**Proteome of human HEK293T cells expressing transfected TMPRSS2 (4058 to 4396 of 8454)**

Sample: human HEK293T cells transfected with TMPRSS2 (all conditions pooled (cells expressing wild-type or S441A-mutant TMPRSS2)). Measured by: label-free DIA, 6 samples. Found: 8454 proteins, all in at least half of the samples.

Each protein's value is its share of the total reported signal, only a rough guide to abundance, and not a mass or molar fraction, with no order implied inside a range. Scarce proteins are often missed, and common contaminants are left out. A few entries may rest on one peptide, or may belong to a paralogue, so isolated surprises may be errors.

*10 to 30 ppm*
gene_name,description
ACOX1,Peroxisomal acyl-coenzyme A oxidase 1
ACP6,Lysophosphatidic acid phosphatase type 6
ACSS1,"Acetyl-coenzyme A synthetase 2-like, mitochondrial"
ACTR6,Actin-related protein 6
ACTR8,Actin-related protein 8
ADAT2,tRNA-specific adenosine deaminase 2
ADAT3,Probable inactive tRNA-specific adenosine deaminase-like protein 3
ADD3,Gamma-adducin
ADIPOR1,Adiponectin receptor protein 1
ADIPOR2,Adiponectin receptor protein 2
AFG1L,AFG1-like ATPase
AGTPBP1,Cytosolic carboxypeptidase 1
ALG10,"Dol-P-Glc:Glc(2)Man(9)GlcNAc(2)-PP-Dol alpha-1,2-glucosyltransferase"
ALG2,"Alpha-1,3/1,6-mannosyltransferase ALG2"
ALG8,"Dolichyl pyrophosphate Glc1Man9GlcNAc2 alpha-1,3-glucosyltransferase"
ANKLE2,Ankyrin repeat and LEM domain-containing protein 2
ANKMY2,Ankyrin repeat and MYND domain-containing protein 2
ANO10,Anoctamin-10
AP5B1,AP-5 complex subunit beta-1
ARHGAP21,Rho GTPase-activating protein 21
ARHGAP35,Rho GTPase-activating protein 35
ARHGEF12,Rho guanine nucleotide exchange factor 12
ARHGEF16,Rho guanine nucleotide exchange factor 16
ARHGEF18,Rho guanine nucleotide exchange factor 18
ARHGEF26,Rho guanine nucleotide exchange factor 26
ASCC1,Activating signal cointegrator 1 complex subunit 1
ATP13A2,Polyamine-transporting ATPase 13A2
ATP1A3,Sodium/potassium-transporting ATPase subunit alpha-3
ATP6V1H,V-type proton ATPase subunit H
B3GLCT,"Beta-1,3-glucosyltransferase"
BACH1,Transcription regulator protein BACH1
BAIAP2L1,BAR/IMD domain-containing adapter protein 2-like 1
BCOR,BCL-6 corepressor
BET1L,BET1-like protein
BID,BH3-interacting domain death agonist
BLTP2,Bridge-like lipid transfer protein family member 2
BMI1,Polycomb complex protein BMI-1
BMP2K,BMP-2-inducible protein kinase
BOLA1,BolA-like protein 1
BRD9,Bromodomain-containing protein 9
BRIP1,Fanconi anemia group J protein
BUB1B,Mitotic checkpoint serine/threonine-protein kinase BUB1 beta
C9orf72,Guanine nucleotide exchange factor C9orf72
CAPN7,Calpain-7
CASP9,Caspase-9
CBR3,Carbonyl reductase [NADPH] 3
CBS,Cystathionine beta-synthase
CC2D1B,Coiled-coil and C2 domain-containing protein 1B
CCDC50,Coiled-coil domain-containing protein 50
CCNH,Cyclin-H
CCP110,Centriolar coiled-coil protein of 110 kDa
CDC26,Anaphase-promoting complex subunit CDC26
CDPF1,Cysteine-rich DPF motif domain-containing protein 1
CDYL,Chromodomain Y-like protein
CENPS,Centromere protein S
CHAC2,Glutathione-specific gamma-glutamylcyclotransferase 2
CHEK1,Serine/threonine-protein kinase Chk1
CHEK2,Serine/threonine-protein kinase Chk2
CHPF2,Chondroitin sulfate glucuronyltransferase
CLPTM1,Putative lipid scramblase CLPTM1
CMBL,Carboxymethylenebutenolidase homolog
CNOT6L,CCR4-NOT transcription complex subunit 6-like
CNPY3,Protein canopy homolog 3
COG8,Conserved oligomeric Golgi complex subunit 8
COQ5,"2-methoxy-6-polyprenyl-1,4-benzoquinol methylase, mitochondrial"
COQ7,"NADPH-dependent 3-demethoxyubiquinone 3-hydroxylase, mitochondrial"
COX15,Heme A synthase COX15
COX6B1,Cytochrome c oxidase subunit 6B1
CSNK1G2/CSNK1G3,Casein kinase I isoform gamma-2
CUX1,Homeobox protein cut-like 1
CWC15,Spliceosome-associated protein CWC15 homolog
CXADR,Coxsackievirus and adenovirus receptor
CYP51A1,Lanosterol 14-alpha demethylase
CZIB,CXXC motif containing zinc binding protein
DCP2,m7GpppN-mRNA hydrolase
DDB2,DNA damage-binding protein 2
DDI2,Protein DDI1 homolog 2
DENND10,DENN domain-containing protein 10
DENND4A,C-myc promoter-binding protein
DHODH,"Dihydroorotate dehydrogenase (quinone), mitochondrial"
DIAPH2,Protein diaphanous homolog 2
DIP2B,Disco-interacting protein 2 homolog B
DMAC2,Distal membrane-arm assembly complex protein 2
DMXL2,DmX-like protein 2
DNAJB4,DnaJ homolog subfamily B member 4
DNAJC1,DnaJ homolog subfamily C member 1
DNLZ,DNL-type zinc finger protein
DNPH1,5-hydroxymethyl-dUMP N-hydrolase
DONSON,Protein downstream neighbor of Son
DPYSL5,Dihydropyrimidinase-related protein 5
DST,Dystonin
DTNB,Dystrobrevin beta
EARS2,"Nondiscriminating glutamyl-tRNA synthetase EARS2, mitochondrial"
EDF1,Endothelial differentiation-related factor 1
EHBP1,EH domain-binding protein 1
EIF1B,Eukaryotic translation initiation factor 1b
EIF4A2,Eukaryotic initiation factor 4A-II
EIF4EBP2,Eukaryotic translation initiation factor 4E-binding protein 2
ELP4,Elongator complex protein 4
EMC10,ER membrane protein complex subunit 10
EMC7,Endoplasmic reticulum membrane protein complex subunit 7
EML1,Echinoderm microtubule-associated protein-like 1
ENOSF1,Mitochondrial enolase superfamily member 1
EP300,Histone acetyltransferase p300
ERCC2,General transcription and DNA repair factor IIH helicase subunit XPD
ERCC6,DNA excision repair protein ERCC-6
ERMP1,Endoplasmic reticulum metallopeptidase 1
EXO1,Exonuclease 1
EXOC1,Exocyst complex component 1
EXOC6B,Exocyst complex component 6B
FAM241B,Protein FAM241B
FAM76B,Protein FAM76B
FAR1,Fatty acyl-CoA reductase 1
FNBP1,Formin-binding protein 1
FOXRED2,FAD-dependent oxidoreductase domain-containing protein 2
FPGS,"Folylpolyglutamate synthase, mitochondrial"
FSD1,Fibronectin type III and SPRY domain-containing protein 1
GALE,UDP-glucose 4-epimerase
GEMIN7,Gem-associated protein 7
GGCX,Vitamin K-dependent gamma-carboxylase
GLE1,mRNA export factor GLE1
GMEB2,Glucocorticoid modulatory element-binding protein 2
GMNN,Geminin
GNPDA2,Glucosamine-6-phosphate deaminase 2
GOT2,"Aspartate aminotransferase, mitochondrial"
GPATCH1,G patch domain-containing protein 1
GPN1,GPN-loop GTPase 1
GPR107,Protein GPR107
GPR180,Integral membrane protein GPR180
GRK6,G protein-coupled receptor kinase 6
GSTCD,Glutathione S-transferase C-terminal domain-containing protein
HACL1,2-hydroxyacyl-CoA lyase 1
HAUS3,HAUS augmin-like complex subunit 3
HAUS5,HAUS augmin-like complex subunit 5
HCFC2,Host cell factor 2
HEATR5B,HEAT repeat-containing protein 5B
HELB,DNA helicase B
HELZ,Probable helicase with zinc finger domain
HEY1,Hairy/enhancer-of-split related with YRPW motif protein 1
HLCS,Biotin--protein ligase
HMGA1,High mobility group protein HMG-I/HMG-Y
HMGCL,"Hydroxymethylglutaryl-CoA lyase, mitochondrial"
HSD17B11,Estradiol 17-beta-dehydrogenase 11
IFRD1,Interferon-related developmental regulator 1
IFT140,Intraflagellar transport protein 140 homolog
ILRUN,Protein ILRUN
INF2,Inverted formin-2
ING2,Inhibitor of growth protein 2
ING5,Inhibitor of growth protein 5
ITFG2,KICSTOR complex protein ITFG2
JMJD6,Bifunctional arginine demethylase and lysyl-hydroxylase JMJD6
KAT14,Cysteine-rich protein 2-binding protein
KCTD5,BTB/POZ domain-containing protein KCTD5
KIAA1191,Putative monooxygenase p33MONOX
KIF18A,Kinesin-like protein KIF18A
KIF21A,Kinesin-like protein KIF21A
KLF3,Krueppel-like factor 3
KNSTRN,Small kinetochore-associated protein
LAMTOR4,Ragulator complex protein LAMTOR4
LDAH,Lipid droplet-associated hydrolase
LDLRAP1,Low density lipoprotein receptor adapter protein 1
LMO7,LIM domain only protein 7
LNPEP,Leucyl-cystinyl aminopeptidase
LRRC1,Leucine-rich repeat-containing protein 1
LSG1,Large subunit GTPase 1 homolog
MAD1L1,Mitotic spindle assembly checkpoint protein MAD1
MAGI1,"Membrane-associated guanylate kinase, WW and PDZ domain-containing protein 1"
MAP2K3,Dual specificity mitogen-activated protein kinase kinase 3
MAPDA,N6-Methyl-AMP deaminase
MAPK14,Mitogen-activated protein kinase 14
MAPKAPK2,MAP kinase-activated protein kinase 2
MAX,Protein max
MBD1,Methyl-CpG-binding domain protein 1
MBLAC2,Acyl-coenzyme A thioesterase MBLAC2
MCM3AP,Germinal-center associated nuclear protein
MED12,Mediator of RNA polymerase II transcription subunit 12
MED17,Mediator of RNA polymerase II transcription subunit 17
MEMO1,Protein MEMO1
MESD,LRP chaperone MESD
MFN1,Mitofusin-1
MFSD1,Lysosomal dipeptide transporter MFSD1
MGA,MAX gene-associated protein
MLLT11,Protein AF1q
MLYCD,"Malonyl-CoA decarboxylase, mitochondrial"
MMAB,Corrinoid adenosyltransferase MMAB
MMGT1,ER membrane protein complex subunit 5
MPRIP,Myosin phosphatase Rho-interacting protein
MRPS11,Small ribosomal subunit protein uS11m
MT-ND4,NADH-ubiquinone oxidoreductase chain 4
MTMR9,Myotubularin-related protein 9
MTPAP,"Poly(A) RNA polymerase, mitochondrial"
MVB12A,Multivesicular body subunit 12A
MVK,Mevalonate kinase
MYBL2,Myb-related protein B
MYSM1,Deubiquitinase MYSM1
MZT1,Mitotic-spindle organizing protein 1
NAA30,N-alpha-acetyltransferase 30
NAT1,Arylamine N-acetyltransferase 1
NCBP2L,Nuclear cap-binding protein subunit 2-like
NDC80,Kinetochore protein NDC80 homolog
NDRG1,Protein NDRG1
NDUFAF7,"Protein arginine methyltransferase NDUFAF7, mitochondrial"
NDUFB3,NADH dehydrogenase [ubiquinone] 1 beta subcomplex subunit 3
NECTIN2,Nectin-2
NEDD4,E3 ubiquitin-protein ligase NEDD4
NEK1,Serine/threonine-protein kinase Nek1
NEXN,Nexilin
NFIC,Nuclear factor 1 C-type
NFKB2,Nuclear factor NF-kappa-B p100 subunit
NIFK,MKI67 FHA domain-interacting nucleolar phosphoprotein
NOP53,Ribosome biogenesis protein NOP53
NT5C3B,7-methylguanosine phosphate-specific 5'-nucleotidase
NXN,Nucleoredoxin
OXNAD1,Oxidoreductase NAD-binding domain-containing protein 1
PALM2AKAP2,PALM2-AKAP2 fusion protein
PARP2,Poly [ADP-ribose] polymerase 2
PAXIP1,PAX-interacting protein 1
PAXX,Protein PAXX
PCCA,"Propionyl-CoA carboxylase alpha chain, mitochondrial"
PDIA5,Protein disulfide-isomerase A5
PEX1,Peroxisomal ATPase PEX1
PGM3,Phosphoacetylglucosamine mutase
PHLDB2,Pleckstrin homology-like domain family B member 2
PHRF1,PHD and RING finger domain-containing protein 1
PIAS4,E3 SUMO-protein ligase PIAS4
PIK3CB,"Phosphatidylinositol 4,5-bisphosphate 3-kinase catalytic subunit beta isoform"
PKN1,Serine/threonine-protein kinase N1
POGK,Pogo transposable element with KRAB domain
POLR2M,DNA-directed RNA polymerase II subunit GRINL1A
POLR3D,DNA-directed RNA polymerase III subunit RPC4
POLR3K,DNA-directed RNA polymerase III subunit RPC10
PPFIBP2,Liprin-beta-2
PREB,Guanine nucleotide-exchange factor SEC12
PRKAG2,5'-AMP-activated protein kinase subunit gamma-2
PRMT9,Protein arginine N-methyltransferase 9
PRR14L,Protein PRR14L
PRR3,Proline-rich protein 3
PTGR3,Prostaglandin reductase 3
PTPN13,Tyrosine-protein phosphatase non-receptor type 13
PTPN2,Tyrosine-protein phosphatase non-receptor type 2
PWWP2A,PWWP domain-containing protein 2A
Q6ZSR9,Uncharacterized protein FLJ45252
RAB23,Ras-related protein Rab-23
RAB34,Ras-related protein Rab-34
RAB3IP,Rab-3A-interacting protein
RACGAP1,Rac GTPase-activating protein 1
RAF1,RAF proto-oncogene serine/threonine-protein kinase
RC3H1,Roquin-1
RCOR3,REST corepressor 3
RDH10,Retinol dehydrogenase 10
RFX5,DNA-binding protein RFX5
RIC8B,Chaperone Ric-8B
RIOK2,Serine/threonine-protein kinase RIO2
RIPK2,Receptor-interacting serine/threonine-protein kinase 2
RNF123,E3 ubiquitin-protein ligase RNF123
RPL36A/RPL36AL,Large ribosomal subunit protein eL42
RPP40,Ribonuclease P protein subunit p40
RPUSD2,Pseudouridylate synthase RPUSD2
RRP8,Ribosomal RNA-processing protein 8
SCAMP2,Secretory carrier-associated membrane protein 2
SDHAF3,"Succinate dehydrogenase assembly factor 3, mitochondrial"
SEC24A,Protein transport protein Sec24A
SERAC1,Protein SERAC1
SETMAR,Histone-lysine N-methyltransferase SETMAR
SFXN3,Sideroflexin-3
SGPL1,Sphingosine-1-phosphate lyase 1
SIMC1,SUMO-interacting motif-containing protein 1
SIRT3,"NAD-dependent protein deacetylase sirtuin-3, mitochondrial"
SLAIN2,SLAIN motif-containing protein 2
SLC25A16,Solute carrier family 25 member 16
SLC25A17,Peroxisomal membrane protein PMP34
SLC25A20,Mitochondrial carnitine/acylcarnitine carrier protein
SLC25A21,Mitochondrial 2-oxodicarboxylate carrier
SLC25A35,Solute carrier family 25 member 35
SLC6A15,Sodium-dependent neutral amino acid transporter B(0)AT2
SMARCA2,SWI/SNF-related matrix-associated actin-dependent regulator of chromatin subfamily A member 2
SMARCD3,SWI/SNF-related matrix-associated actin-dependent regulator of chromatin subfamily D member 3
SMG1,Serine/threonine-protein kinase SMG1
SMG6,Telomerase-binding protein EST1A
SMG7,Nonsense-mediated mRNA decay factor SMG7
SNX27,Sorting nexin-27
SNX4,Sorting nexin-4
SORBS3,Vinexin
SP1,Transcription factor Sp1
SPAG1,Sperm-associated antigen 1
SPTBN2,"Spectrin beta chain, non-erythrocytic 2"
SRA1,Steroid receptor RNA activator 1
STK39,STE20/SPS1-related proline-alanine-rich protein kinase
STXBP2,Syntaxin-binding protein 2
SUPT4H1,Transcription elongation factor SPT4
SURF6,Surfeit locus protein 6
SUSD5,Sushi domain-containing protein 5
SYNJ1,Synaptojanin-1
SYNRG,Synergin gamma
TADA3,Transcriptional adapter 3
TAF1C,TATA box-binding protein-associated factor RNA polymerase I subunit C
TAF2,Transcription initiation factor TFIID subunit 2
TAMM41,"Phosphatidate cytidylyltransferase, mitochondrial"
TBCEL,Tubulin-specific chaperone cofactor E-like protein
TBK1,Serine/threonine-protein kinase TBK1
TENT2,Poly(A) RNA polymerase GLD2
THAP11,THAP domain-containing protein 11
TIPIN,TIMELESS-interacting protein
TJP2,Tight junction protein 2
TMEM201,Transmembrane protein 201
TMEM70,"Transmembrane protein 70, mitochondrial"
TMEM9,Proton-transporting V-type ATPase complex assembly regulator TMEM9
TOP3B,DNA topoisomerase 3-beta-1
TPBG,Trophoblast glycoprotein
TPPP,Tubulin polymerization-promoting protein
TRA2B,Transformer-2 protein homolog beta
TRAPPC12,Trafficking protein particle complex subunit 12
TRIM11,E3 ubiquitin-protein ligase TRIM11
TRIP11,Thyroid receptor-interacting protein 11
TSEN2,tRNA-splicing endonuclease subunit Sen2
TSSC4,U5 small nuclear ribonucleoprotein TSSC4
TTC39C,Tetratricopeptide repeat protein 39C
TTL,Tubulin--tyrosine ligase
TUT4,Terminal uridylyltransferase 4
UACA,Uveal autoantigen with coiled-coil domains and ankyrin repeats
ULK3,Serine/threonine-protein kinase ULK3
USP1,Ubiquitin carboxyl-terminal hydrolase 1
USP34,Ubiquitin carboxyl-terminal hydrolase 34
UTP11,Probable U3 small nucleolar RNA-associated protein 11
VAV2,Guanine nucleotide exchange factor VAV2
WASL,Actin nucleation-promoting factor WASL
WBP4,WW domain-binding protein 4
WDR20,WD repeat-containing protein 20
WDR24,GATOR2 complex protein WDR24
WDR47,WD repeat-containing protein 47
WDR6,tRNA (34-2'-O)-methyltransferase regulator WDR6
ZBED1,E3 SUMO-protein ligase ZBED1
ZBTB21,Zinc finger and BTB domain-containing protein 21
ZFYVE16,Zinc finger FYVE domain-containing protein 16
ZNF384,Zinc finger protein 384
ZNF48,Zinc finger protein 48
ZNF629,Zinc finger protein 629
ZNF800,Zinc finger protein 800
ZNF830,Zinc finger protein 830